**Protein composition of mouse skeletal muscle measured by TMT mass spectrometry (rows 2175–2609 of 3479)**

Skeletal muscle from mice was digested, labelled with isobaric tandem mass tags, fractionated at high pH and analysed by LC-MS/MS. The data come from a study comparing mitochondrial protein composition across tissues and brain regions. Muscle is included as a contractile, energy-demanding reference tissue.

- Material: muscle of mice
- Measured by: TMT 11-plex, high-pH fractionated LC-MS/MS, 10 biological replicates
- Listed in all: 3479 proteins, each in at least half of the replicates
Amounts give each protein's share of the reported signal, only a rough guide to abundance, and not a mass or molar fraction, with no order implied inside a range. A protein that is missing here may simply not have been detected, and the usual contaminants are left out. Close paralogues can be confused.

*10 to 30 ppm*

- 1300017J02Rik
- 2310002L09Rik
- Abcb8
- Abcc4
- Abcf3
- Abracl
- Acaca
- Acad11
- Acsf2
- Acsf3
- Actg2
- Add3
- Agk
- Aip
- Aldh9a1
- Aldoart1
- Ambp
- Ano10
- Ap1m1
- Ap2s1
- Ap3b1
- Ap3d1
- Apoo
- Arhgap1
- Arhgap17
- Armc6
- Asb13
- Asb14
- Ass1
- Ate1
- Atp1b4
- Atp5mj
- Atp6v0a1
- Atp6v1d
- Atxn10
- Babam1
- Babam2
- Bag5
- Basp1
- Bcas2
- Bola1
- Bub3
- Bud31
- C2cd2
- Camk1
- Carhsp1
- Carm1
- Carns1
- Cav3
- Cbx1
- Ccar1
- Ccdc91
- Cd2ap
- Cd47
- Cd99l2
- Cdc34
- Cdkn1b
- Cdkn2c
- Cert1
- Ces1f
- Chchd4
- Chchd6
- Chchd7
- Chd4
- Chp1
- Clint1
- Clpb
- Cma1
- Cnn2
- Coa6
- Copz2
- Coro7
- Cox17
- Cox6a2
- Cpq
- Csad
- Csrp2
- Ctbs
- Ctcf
- Ctsh
- Cwc15
- Cyp27a1
- Dazap1
- Dcaf11
- Dcakd
- Dctn5
- Ddx19a
- Ddx3x
- Dhodh
- Dhrs7
- Diablo
- Dmac2l
- Dnaja1
- Dnajc13
- Dnajc19
- Dohh
- Dph5
- Dpp9
- Drg1
- Dync1li2
- Echdc3
- Egln1
- Eif2b4
- Eif2b5
- Eif4e3
- Eif6
- Emc3
- Emc7
- Enoph1
- Epm2a
- Erbin
- Etl4
- Fam210a
- Fcgrt
- Fem1aa
- Fitm1
- Fkbp15
- Fmo2
- Fn3k
- Fn3krp
- Folr2
- Ftl1
- Fto
- Galk1
- Ganc
- Gapdh
- Gar1
- Gba1
- Gbf1
- Gbp7
- Gbp9
- Gcn1
- Gdap1
- Gfer
- Gimap4
- Git2
- Glg1
- Gm11214
- Gnl1
- Gnpda1
- Gns
- Golga3
- Gorasp2
- Gpx7
- Gripap1
- Grsf1
- Gsta3
- Gstt1
- Gtpbp4
- Guk1
- H2-D1
- Hacd1
- Hcfc1
- Hdac2
- Hdgfl3
- Hexb
- Hip1
- Hnmt
- Hnrnpll
- Homer2
- Hpd
- Hprt1
- Hsd11b1
- Hsd17b11
- Hspa4l
- Hspbp1
- Hypk
- Iba57
- Ifi204
- Igh
- Ilf2
- Ilf3
- Irs1
- Isca2
- Isg15
- Itga1
- Itgav
- Itgb4
- Kctd12
- Kpna6
- Kti12
- Kyat3
- Lama5
- Lamtor1
- Lamtor2
- Lamtor5
- Lancl2
- Lemd2
- Lifr
- Limd1
- Lman2
- Lnpep
- Lpl
- Lrrc2
- Lrrc39
- Lrrc57
- Lsm2
- Lsm4
- Lsm6
- Lsm7
- Lsm8
- Lsp1
- Luc7l3
- Man2b1
- Map1lc3b
- Map6
- Mapda
- Mapk9
- Mavs
- Mettl21c
- Mfap4
- Mff
- Mfn1
- Mfn2
- Mia2
- Mob1b
- Mocs2
- Mpv17
- Mrpl10
- Mrpl17
- Mrpl2
- Mrpl21
- Mrpl27
- Mrpl28
- Mrpl30
- Mrpl43
- Mrpl45
- Mrpl9
- Mrps10
- Mrps15
- Mrps17
- Mrps18a
- Mrps7
- Mta2
- Mtch1
- Mterf2
- Myef2
- Myorg
- Naa10
- Ncald
- ND1
- Ndrg1
- Ndufaf1
- Ndufaf5
- Ndufb1
- Necap2
- Nfic
- Nfs1
- Nfu1
- Nherf1
- Nif3l1
- Nme1
- Nop58
- Npc2
- Npepl1
- Nt5c
- Nudt5
- Nudt7
- Nup62
- Ociad1
- Osgep
- OTTMUSWSBG00059279
- Otud6b
- Oxsm
- P33monox
- P4ha1
- Pafah1b2
- Paip1
- Palm
- Pcbd2
- Pcm1
- Pcnp
- Pdxk
- Pelo
- Perm1
- Pex14
- Pex5
- Pfdn4
- Pgm3
- Plcd1
- Plpp7
- Plvap
- Plxna1
- Pnn
- Podxl
- Popdc1
- Ppic
- Ppp1r14b
- Ppp1r14c
- Ppp2r3a
- Ppt1
- Preb
- Prkaa1
- Psip1
- Psme4
- Pter
- Ptrh2
- Pycard
- Pym1
- DCN1-like protein (Q3TMV8)
- Qrsl1
- Rab35
- Rab4a
- Rab6a
- Ralb
- Ranbp3
- Rangap1
- Rbp1
- Rcn3
- Rdh14
- Retreg1
- Rfk
- Rhot1
- Rnf7
- Rnmt
- Rpa3
- Rps27l
- Rras2
- Rwdd1
- S100b
- Samd4a
- Sars2
- Sart1
- Sbk2
- Scarb2
- Scn4b
- Scrn2
- Sdf2
- Sdf4
- Sdhaf1
- Selenop
- Selenow
- Serpina1b
- Serpina3n
- Serpina6
- Sf1
- Sf3a3
- Sfn
- Sfxn5
- Sh3glb2
- Sirt5
- Skic2
- Slc12a2
- Slc25a13
- Slc2a4
- Slc44a2
- Sltm
- Smad4
- Smoc2
- Smox
- Smpdl3a
- Smu1
- Snca
- Snrpa
- Snrpa1
- Snrpc
- Snu13
- Snx1
- Snx9
- Sparc
- Spast
- Spcs3
- Srrm1
- Srsf4
- Ssr4
- St3gal3
- Stat3
- Stau1
- Stmn1
- Stt3a
- Stub1
- Stx12
- Stx7
- Sult1a1
- Surf4
- Szrd1
- Tango2
- Tapt1
- Tatdn1
- Tbc1d1
- Tbcb
- Tbrg4
- Tefm
- Tfeb
- Tgfb1i1
- Tha1
- Thnsl2
- Thtpa
- Tkfc
- Tmem233
- Tmem43
- Tmx1
- Tmx2
- Tnc
- Tnks1bp1
- Top2b
- Tor1b
- Tpp1
- Trim16
- Trir
- Trmt10c
- Tspan8
- Tsta3
- Ttc1
- Ttc38
- Tubb2a
- Twf1
- Ube2b
- Ube2h
- Ubl4a
- Ubqln2
- Ubqln4
- Ubxn6
- Ufsp2
- Uqcc2
- Urod
- Usp13
- Usp19
- Usp24
- Usp7
- Vasp
- Vps36
- Vps37c
- Vti1a
- Vtn
- Vwa1
- Wdr12
- Wdr37
- Wdr5
- Wfs1
- Wwp1
- Xrcc6
- Yes1
- Ykt6
- Yme1l1